Eif4ebp1 (Eukaryotic translation initiation factor 4E-binding protein 1), Mus musculus

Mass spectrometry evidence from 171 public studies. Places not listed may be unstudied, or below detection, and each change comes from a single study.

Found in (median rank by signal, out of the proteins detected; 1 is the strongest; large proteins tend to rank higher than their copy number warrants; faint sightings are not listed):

pluripotent stem cells — rank 360 of 7000 (1 study)
C2C12 myoblasts — rank 220 of 1700 (1 study)
hematopoietic progenitor cells — rank 1100 of 6600 (1 study)
T cells — rank 1200 of 7400 (1 study)
renal proximal tubule cells — rank 640 of 2000 (1 study)
cardiac outflow tract — rank 1200 of 6200 (1 study)
pancreatic cancer cells — rank 1400 of 7100 (1 study)
gonadal adipose tissue — rank 1400 of 6400 (1 study)
embryonic stem cells — rank 1300 of 4900 (20 studies, middle half 880 to 2500)
Hepa 1-6 cells — rank 1400 of 6100 (2 studies, 1300 to 1600)
embryonic fibroblasts — rank 1400 of 5100 (10 studies, middle half 1000 to 1700)
subcutaneous white adipose tissue — rank 1600 of 6100 (3 studies, 1200 to 4300)
skeletal muscle — rank 1600 of 5100 (4 studies, 860 to 3000)
E0771 cells — rank 1800 of 6000 (1 study)
small cell lung cancer cells — rank 1900 of 5700 (1 study)
brown adipose tissue — rank 1800 of 5300 (3 studies, 1500 to 2000)
RIL-175 cells — rank 1100 of 1900 (1 study)
ovary — rank 2400 of 7900 (1 study)
Pfa1 cells — rank 1800 of 4100 (1 study)
Neuro-2a cells — rank 2100 of 5500 (2 studies, 1900 to 2300)
Hoxb8-derived macrophages — rank 2000 of 5100 (2 studies)
hepatoma cells — rank 2600 of 8600 (1 study)
RAW264.7 cells — rank 2000 of 4900 (1 study)
IMG microglial cells — rank 2600 of 8100 (1 study)
pre-B cells — rank 1600 of 3100 (1 study)
Paneth cells — rank 2000 of 4600 (1 study)
reticulocytes — rank 1500 of 2500 (1 study)
CD8+ T cells — rank 2200 of 5400 (4 studies, 1200 to 3600)
skin fibroblasts — rank 2200 of 5400 (1 study)
splenic red pulp macrophages — rank 2400 of 6400 (1 study)
preCFU-E bone marrow progenitors — rank 2000 of 4400 (1 study)
Paneth cells (Mus musculus with Salmonella enterica) — rank 2200 of 4600 (1 study)
epididymal white adipose tissue — rank 2500 of 6200 (3 studies, 2100 to 2600)
NIH-3T3 cells — rank 2400 of 5300 (4 studies, 1800 to 4500)
blood progenitor cells — rank 3100 of 8300 (1 study)
neural stem cells — rank 1900 of 3100 (1 study)
heart left ventricle — rank 2100 of 3500 (2 studies, 1900 to 2300)
mammary tumor cells — rank 1800 of 2700 (1 study)
macrophages — rank 2600 of 5500 (2 studies, 1600 to 3600)
liver — rank 2700 of 5900 (17 studies, middle half 2400 to 3500)
AML12 cells — rank 2300 of 4100 (1 study)
preMegE bone marrow progenitors — rank 2300 of 4200 (1 study)
osteoclasts — rank 2200 of 3400 (1 study)
pancreas — rank 3300 of 7400 (2 studies, 2500 to 4100)
bone marrow inflammatory monocytes — rank 3100 of 6700 (1 study)
immortalized bone marrow-derived macrophages — rank 2300 of 3500 (3 studies, 1800 to 2500)
sublingual gland — rank 2400 of 3900 (1 study)
fibroblasts — rank 3100 of 6400 (2 studies, 2200 to 4100)
blastocyst — rank 2600 of 4300 (2 studies, 2200 to 3100)
quadriceps muscle — rank 2700 of 4400 (2 studies, 1800 to 3600)
submandibular gland — rank 2500 of 3900 (1 study)
peritoneal macrophages — rank 3400 of 6800 (1 study)
left atrium — rank 3100 of 5500 (1 study)
microglia — rank 3600 of 7400 (3 studies, 2600 to 5100)
aorta — rank 2600 of 4000 (2 studies, 2300 to 3000)
intestine — rank 2800 of 4500 (1 study)
right atrium — rank 3100 of 5500 (1 study)
BV-2 cells — rank 3300 of 6000 (3 studies, 910 to 4000)
Ba/F3 cells — rank 3300 of 5700 (1 study)
podocytes — rank 3800 of 7400 (1 study)
heart — rank 3100 of 4700 (11 studies, middle half 1800 to 3500)
left ventricle — rank 3200 of 4900 (2 studies, 3100 to 3300)
cytotoxic T cells — rank 3700 of 6300 (2 studies, 3600 to 3700)
spinal cord macrophages — rank 4300 of 8400 (1 study)
right ventricle — rank 3300 of 5000 (2 studies)
sciatic nerve — rank 3600 of 5900 (2 studies, 2200 to 5000)
primary myoblasts — rank 3700 of 6000 (1 study)
gastruloids — rank 3400 of 5000 (1 study)
liver sinusoidal endothelial cells — rank 3900 of 6500 (1 study)
MutuDC cells — rank 3900 of 6400 (1 study)
spermatogonia — rank 3800 of 5900 (2 studies, 2800 to 4900)
diaphragm — rank 4000 of 6100 (1 study)
B16-F10 cells — rank 4400 of 7400 (1 study)
spermatocytes — rank 4200 of 7000 (1 study)
gonadal white adipocytes — rank 4400 of 7600 (1 study)
ML-1 cells — rank 4400 of 7000 (1 study)
Th17 cells — rank 4200 of 6000 (1 study)
Th2 cells — rank 4700 of 7200 (1 study)
large intestine — rank 4800 of 7300 (1 study)
lung fibroblasts — rank 4800 of 7100 (1 study)

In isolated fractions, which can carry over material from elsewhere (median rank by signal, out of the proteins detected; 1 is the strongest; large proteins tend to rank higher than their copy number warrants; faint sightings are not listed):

gonadal white adipocytes, culture medium — rank 1200 of 6900 (1 study)
iKras PDAC cells, OOPS organic phase — rank 750 of 2600 (1 study)

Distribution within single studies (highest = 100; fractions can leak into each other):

gonadal adipose tissue 100, subcutaneous white adipose tissue 77, skeletal muscle 64, heart 52, down to stomach 12

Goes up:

splenic CD23+ B cells from mice, purified and stimulated in vitro | TLR9 ligand added vs none, in wild-type B cells stimulated with anti-IgM and anti-CD40 | 1.9× (n=4)
splenic CD23+ B cells from mice, purified and stimulated in vitro | TLR9 ligand added vs none, in Rock1 knockout B cells stimulated with anti-IgM and anti-CD40 | 1.8× (n=4)
blastocysts from C57BL/6J female x PWK/PhJ male mice, cultured in vitro from 8-cell embryos vs full-grown oocytes of C57BL/6J female mice | blastocyst vs full-grown oocyte | quantified only in Blastocyst (n=2)
C2C12 mouse myotubes | sorafenib vs DMSO | quantified only in Sorafenib (n=3)
cultured Kras-driven mouse cancer cells (PMXS vector control line) | 24 h starvation vs untreated | 1.3× (n=3)
mouse E14 embryonic stem cells cultured without feeders | hypoxia (2% O2, 48 h) vs normoxia (20% O2) | 1.7× (n=2)
mouse E14 embryonic stem cells cultured without feeders | hypoxia (2% O2, 7 days) vs normoxia (20% O2) | 1.8× (n=2)
gastrocnemius muscle of adult male mice | muscle-specific Taz knockout vs wild type, both on high-fat diet with fish oil | 1.6× (n=4)
immortalized adult-derived mouse microglial (IMG) cells | LPS (24 h) vs untreated, in wild type cells | 3.1× (n=3)
immortalized adult-derived mouse microglial (IMG) cells | LPS (24 h) vs untreated, in Kdm5b knockout cells | 2.7× (n=3)
mouse oocytes and preimplantation embryos | late 2-cell embryo vs late 1-cell embryo | quantified only in late 2-cell (n=3)
liver of mice | advanced NASH (fibrotic) vs normal | 1.8× (n=8)
liver of adult male CD2F1 mice | C26 tumour-bearing cachexia vs PBS control, both vehicle-treated | 1.7× (n=4)
whole lung of C57BL/6 mice | old (24 months) vs young (3 months) | quantified only in old (n=4)
mouse macrophages in culture | Neisseria OMVs (50 µg/mL, 24 h) vs PBS | 1.7× (n=3)
Wnk1 fl/- MLL-AF9 mouse leukaemia cells grown in culture | WNK1 inhibitor Compound 12 (3 h) vs DMSO | 1.6× (n=4)
neural stem cells differentiated in culture from mouse E14 embryonic stem cells | Mettl9 knockout vs wild type | 2× (n=3)
mouse NIH-3T3 fibroblasts | valinomycin with oleic acid vs valinomycin alone | quantified only in Valinomycin + oleic acid (n=3)
subcutaneous white adipose tissue of male C57BL/6J mice | cold (5 °C) vs thermoneutral (30 °C), 3 weeks | 1.6× (n=5)

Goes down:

secreted proteins in concentrated culture supernatant of mouse 9091 pancreatic cancer cells | trametinib plus nintedanib (7 days) vs untreated | 1.5× (n=3)
cytoplasmic fraction of bone marrow cells from INR leukemic mice co-cultured with bone marrow endothelial cells | Compound 27 Elovl1 inhibitor (5 days) vs vehicle | 2× (n=3)
mouse embryonic fibroblasts and early iPSC colonies during reprogramming with Yamanaka factors | CYLD-deficient vs wild-type, day 3 of reprogramming | 2.7× (n=3)
mouse embryonic fibroblasts and early iPSC colonies during reprogramming with Yamanaka factors | CYLD-deficient vs wild-type, day 4 of reprogramming | 2.5× (n=3)
mouse E14Tg2a embryonic stem cells | CHIR99021 only (PD0325901 withdrawn) for 1 day vs 2iL | 1.7× (n=3)
mouse embryonic stem cell-derived gastruloids | 120 h vs 0 h | 1.5× (n=3)
mouse embryonic stem cell-derived gastruloids | 96 h vs 0 h | 1.8× (n=3)
mouse oocytes and preimplantation embryos | late 1-cell embryo vs MII oocyte | quantified only in MII oocyte (n=3)
oocytes isolated from mouse ovaries | postnatal day 10 vs day 5 | 1.7× (n=6)
oocytes isolated from mouse ovaries | postnatal day 15 vs day 10 | 2.8× (n=6)
primary hepatocytes isolated from liver of adult male C57BL/6NTac mice and 2D-cultured vs liver of adult male C57BL/6NTac mice | 24 h 2D culture of primary hepatocytes vs whole liver | 2.4× (n=8)
small intestinal crypts of young mice | dietary restriction vs ad libitum feeding | 6.7× (n=4)
sorted male germ cells from mouse testis | zygotene vs leptotene spermatocytes | 1.8× (n=3)

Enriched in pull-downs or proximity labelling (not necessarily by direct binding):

nucleic acid affinity pull-downs from lysates of mouse RAW 264.7 macrophages | 5' cap ssRNA vs 5' hydroxyl ssRNA | quantified only in ssRNA-CAP (n=4)
nucleic acid affinity pull-downs from lysates of mouse RAW 264.7 macrophages | 5' cap0 ssRNA vs 5' hydroxyl ssRNA | quantified only in ssRNA-CAP0 (n=4)
nucleic acid affinity pull-downs from lysates of mouse RAW 264.7 macrophages | 5' cap1 ssRNA vs 5' hydroxyl ssRNA | quantified only in ssRNA-CAP1 (n=4)

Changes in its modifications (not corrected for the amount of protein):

S100 phosphorylation (Q60876): mouse 3T3-L1 adipocytes differentiated in culture | dexamethasone vs untreated, both insulin-stimulated | 2.3× lower (n=4)
S100 phosphorylation (Q60876): mouse 3T3-L1 adipocytes differentiated in culture | TNF vs untreated, both insulin-stimulated | 1.6× lower (n=4)
S100 phosphorylation (Q60876): mouse Ba/F3 pro-B cells expressing JAK2 | EPO vs untreated, wild-type JAK2 | 1.9× lower (n=4)
S100 phosphorylation (Q60876): mouse Ba/F3 pro-B cells expressing JAK2 | ruxolitinib and EPO vs EPO alone, wild-type JAK2 | 1.9× higher (n=4)
S100 phosphorylation (Q60876): ULK1/ULK2 double knockout mouse embryonic fibroblasts | HBSS starvation (1 h) vs fed DMEM, in ULK1-re-expressing cells | 1.5× higher (n=5)
S100 phosphorylation (Q60876): mouse embryonic stem cells grown in SILAC medium | etoposide (0.5 µM, 4 h) vs untreated | 1.6× higher (n=2)
S100 phosphorylation (Q60876): liver of mice | long-acting glucagon analogue vs vehicle, chow diet | 2.4× higher (n=4)
S111 phosphorylation (Q60876): 3T3-L1 adipocytes differentiated in culture from fibroblasts | BCNU and auranofin (2 h) vs untreated, both stimulated with insulin | 1.9× higher (n=4)
S111 phosphorylation (Q60876): mouse embryonic stem cells grown in SILAC medium | etoposide (0.5 µM, 4 h) vs untreated | 3.2× higher (n=2)
S111 phosphorylation (UID27195): Xrcc5 (Ku80) knockout mouse IB10 embryonic stem cells | 1 Gy X-rays vs unirradiated, 0.5 h after irradiation, in Xrcc5 (Ku80) knockout cells | 2× higher (n=4)
S12 phosphorylation (Q60876): mouse 3T3-L1 adipocytes differentiated in culture | insulin (100 nM, 10 min) vs no insulin, in antimycin A-treated cells | 9× higher (n=4)
S2 phosphorylation (Q60876): mouse 3T3-L1 adipocytes differentiated in culture | insulin (100 nM, 10 min) vs no insulin, in control cells | 6.6× higher (n=6)
S2 phosphorylation (Q60876): mouse 3T3-L1 adipocytes differentiated in culture | insulin (100 nM, 10 min) vs no insulin, in TNF-treated cells | 4.4× higher (n=4)
S2 phosphorylation (Q60876): mouse 3T3-L1 adipocytes differentiated in culture | insulin (100 nM, 10 min) vs no insulin, in MPQ-treated cells | 3.7× higher (n=4)
S2 phosphorylation (Q60876): mouse 3T3-L1 adipocytes differentiated in culture | dexamethasone vs untreated, both insulin-stimulated | 2.7× lower (n=4)
S2 phosphorylation (Q60876): ULK1/ULK2 double knockout mouse embryonic fibroblasts | HBSS starvation (1 h) vs fed DMEM, in ULK1-re-expressing cells | 2× lower (n=5)
S2 phosphorylation (Q60876): mouse embryonic stem cells (E14TG2a) differentiated towards epiblast-like cells | 6 h of epiblast-like cell induction vs untreated | 10× higher (n=4)
S5 phosphorylation (Q60876): mouse Ba/F3 pro-B cells expressing JAK2 | EPO vs untreated, wild-type JAK2 | 1.6× higher (n=4)
S5 phosphorylation (Q60876): mouse Ba/F3 pro-B cells expressing JAK2 V617F | Ybx1 shRNA knockdown vs non-targeting shRNA | quantified only in Ybx1 knockdown (n=4)
S6 phosphorylation (UID27207): mouse IB10 embryonic stem cells | 1 Gy X-rays vs unirradiated, 5 min after irradiation | 1.5× higher (n=6)
S64 phosphorylation (Q60876): mouse 3T3-L1 adipocytes differentiated in culture | insulin (100 nM, 10 min) vs no insulin, in control cells | 4.3× higher (n=6)
S64 phosphorylation (Q60876): mouse 3T3-L1 adipocytes differentiated in culture | insulin (100 nM, 10 min) vs no insulin, in chronic insulin-treated cells | 6.8× higher (n=4)
S64 phosphorylation (Q60876): mouse 3T3-L1 adipocytes differentiated in culture | insulin (100 nM, 10 min) vs no insulin, in dexamethasone-treated cells | 3× higher (n=4)
S64 phosphorylation (Q60876): mouse 3T3-L1 adipocytes differentiated in culture | insulin (100 nM, 10 min) vs no insulin, in TNF-treated cells | 4.6× higher (n=4); this study has 5 more such comparisons
S64 phosphorylation (Q60876): mouse Ba/F3 pro-B cells expressing JAK2 | JAK2 V617F vs wild-type JAK2, both untreated | 15× higher (n=4)
S64 phosphorylation (Q60876): mouse Ba/F3 pro-B cells expressing JAK2 | EPO vs untreated, wild-type JAK2 | 27× higher (n=4)
S64 phosphorylation (Q60876): ULK1/ULK2 double knockout mouse embryonic fibroblasts | HBSS starvation (1 h) vs fed DMEM, in ULK1-re-expressing cells | 5.4× lower (n=5)
S64 phosphorylation (Q60876): liver of mice | long-acting glucagon analogue vs vehicle, chow diet | 2× lower (n=4)
S64 phosphorylation (Q60876): quiescent primary lung fibroblasts from mice, grown to confluence in culture | 450 mOsm/l medium vs 350 mOsm/l control, both at 37 °C | 1.6× lower (n=2)
S64 phosphorylation (Q60876): mouse NMuMG mammary epithelial cells stably expressing the indicated construct | Fgfr2 lacking exon 18 overexpression vs GFP | 3× higher (n=4)
S64 phosphorylation (Q60876): isolated pancreatic islets of mice | norepinephrine (30 min) vs untreated | 1.3× lower (n=3)
S82 phosphorylation (Q60876): mouse 3T3-L1 adipocytes differentiated in culture | insulin (100 nM, 10 min) vs no insulin, in MPQ-treated cells | 2× higher (n=4)
S82 phosphorylation (Q60876): mouse 3T3-L1 adipocytes differentiated in culture | chronic insulin vs untreated, both insulin-stimulated | 2.1× lower (n=4)
S82 phosphorylation (Q60876): mouse 3T3-L1 adipocytes differentiated in culture | dexamethasone vs untreated, both insulin-stimulated | 2.1× lower (n=4)
T10 phosphorylation (Q60876): mouse 3T3-L1 adipocytes differentiated in culture | insulin (100 nM, 10 min) vs no insulin, in control cells | 16× higher (n=6)
T10 phosphorylation (Q60876): mouse NIH3T3 cell clones stably expressing human Erk1 | day 3 vs day 1 after plating, wild-type Erk1 | 4.2× lower (n=3)
T10 phosphorylation (Q60876): mouse NIH3T3 cell clones stably expressing human Erk1 | day 3 vs day 1 after plating, Erk1 R84S | 2.6× lower (n=3)
T36 phosphorylation (Q60876): 3T3-L1 adipocytes differentiated in culture from fibroblasts | insulin stimulation vs no insulin, both untreated | 4.5× higher (n=4)
T36 phosphorylation (Q60876): mouse Ba/F3 pro-B cells expressing JAK2 | EPO vs untreated, wild-type JAK2 | 1.6× lower (n=4)
T36 phosphorylation (Q60876): mouse Ba/F3 pro-B cells expressing JAK2 | ruxolitinib and EPO vs EPO alone, wild-type JAK2 | 1.7× higher (n=4)
T36 phosphorylation (Q60876): mouse Ba/F3 cells expressing FLT3-ITD with the insertion in the juxtamembrane domain | quizartinib (24 h) vs untreated | 2.5× lower (n=4)
T36 phosphorylation (Q60876): ULK1/ULK2 double knockout mouse embryonic fibroblasts | HBSS starvation (1 h) vs fed DMEM, in ULK1-re-expressing cells | 2.9× lower (n=5)
T36 phosphorylation (Q60876): mouse embryonic stem cells (E14TG2a) differentiated towards epiblast-like cells | 6 h of epiblast-like cell induction vs untreated | 3.8× higher (n=4)
T36 phosphorylation (Q60876): mouse NMuMG mammary epithelial cells stably expressing the indicated construct | Fgfr2 lacking exon 18 overexpression vs GFP | 1.6× higher (n=4)
T40 phosphorylation (Q60876): mouse 3T3-L1 adipocytes differentiated in culture | insulin (100 nM, 10 min) vs no insulin, in TNF-treated cells | 3.3× lower (n=4)
T40 phosphorylation (Q60876): mouse 3T3-L1 adipocytes differentiated in culture | TNF vs untreated, both insulin-stimulated | 6.3× lower (n=4)
T44 phosphorylation (Q60876): mouse 3T3-L1 adipocytes differentiated in culture | dexamethasone vs untreated, both unstimulated | 3.4× lower (n=4)
T45 phosphorylation (Q60876): mouse 3T3-L1 adipocytes differentiated in culture | insulin (100 nM, 10 min) vs no insulin, in control cells | 1.5× higher (n=6)
T45 phosphorylation (Q60876): mouse 3T3-L1 adipocytes differentiated in culture | TNF vs untreated, both insulin-stimulated | 1.5× lower (n=4)
T45 phosphorylation (Q60876): mouse 3T3-L1 adipocytes differentiated in culture | dexamethasone vs untreated, both unstimulated | 1.6× lower (n=4)
T45 phosphorylation (Q60876): mouse 3T3-L1 adipocytes differentiated in culture | TNF vs untreated, both unstimulated | 1.6× lower (n=4)
T45 phosphorylation (Q60876): ULK1/ULK2 double knockout mouse embryonic fibroblasts | HBSS starvation (1 h) vs fed DMEM, in ULK1-re-expressing cells | 2.6× lower (n=5)
T69 phosphorylation (Q60876): mouse 3T3-L1 adipocytes differentiated in culture | insulin (100 nM, 10 min) vs no insulin, in control cells | 7.7× higher (n=6)
T69 phosphorylation (Q60876): mouse 3T3-L1 adipocytes differentiated in culture | insulin (100 nM, 10 min) vs no insulin, in chronic insulin-treated cells | 7.1× higher (n=4)
T69 phosphorylation (Q60876): mouse 3T3-L1 adipocytes differentiated in culture | insulin (100 nM, 10 min) vs no insulin, in dexamethasone-treated cells | 3.1× higher (n=4)
T69 phosphorylation (Q60876): mouse 3T3-L1 adipocytes differentiated in culture | insulin (100 nM, 10 min) vs no insulin, in TNF-treated cells | 5.6× higher (n=4); this study has 5 more such comparisons
T69 phosphorylation (Q60876): mouse Ba/F3 pro-B cells expressing JAK2 | JAK2 V617F vs wild-type JAK2, both untreated | 3.5× higher (n=4)
T69 phosphorylation (Q60876): mouse Ba/F3 pro-B cells expressing JAK2 | EPO vs untreated, wild-type JAK2 | 6.1× higher (n=4)
T69 phosphorylation (Q60876): ULK1/ULK2 double knockout mouse embryonic fibroblasts | HBSS starvation (1 h) vs fed DMEM, in ULK1-re-expressing cells | 2.6× higher (n=5)
T69 phosphorylation (Q60876): mouse embryonic stem cells (E14TG2a) differentiated towards epiblast-like cells | 6 h of epiblast-like cell induction vs untreated | 3.7× higher (n=4)
T69 phosphorylation (Q60876): quiescent primary lung fibroblasts from mice, grown to confluence in culture | 450 mOsm/l medium vs 350 mOsm/l control, both at 37 °C | 1.5× lower (n=2)
T81 phosphorylation (Q60876): mouse 3T3-L1 adipocytes differentiated in culture | insulin (100 nM, 10 min) vs no insulin, in control cells | 3.9× higher (n=6)
T81 phosphorylation (Q60876): mouse 3T3-L1 adipocytes differentiated in culture | insulin (100 nM, 10 min) vs no insulin, in MPQ-treated cells | 3.8× higher (n=4)
T81 phosphorylation (Q60876): mouse 3T3-L1 adipocytes differentiated in culture | chronic insulin vs untreated, both insulin-stimulated | 2.5× lower (n=4)
T81 phosphorylation (Q60876): mouse 3T3-L1 adipocytes differentiated in culture | dexamethasone vs untreated, both insulin-stimulated | 2.3× lower (n=4)
T81 phosphorylation (Q60876): mouse 3T3-L1 adipocytes differentiated in culture | TNF vs untreated, both insulin-stimulated | 1.8× lower (n=4)
Y33 phosphorylation (Q60876): mouse 3T3-L1 adipocytes differentiated in culture | insulin (100 nM, 10 min) vs no insulin, in antimycin A-treated cells | 1.5× higher (n=4)
Y33 phosphorylation (Q60876): mouse 3T3-L1 adipocytes differentiated in culture | dexamethasone vs untreated, both insulin-stimulated | 2.2× lower (n=4)
Y33 phosphorylation (Q60876): mouse 3T3-L1 adipocytes differentiated in culture | dexamethasone vs untreated, both unstimulated | 1.7× lower (n=4)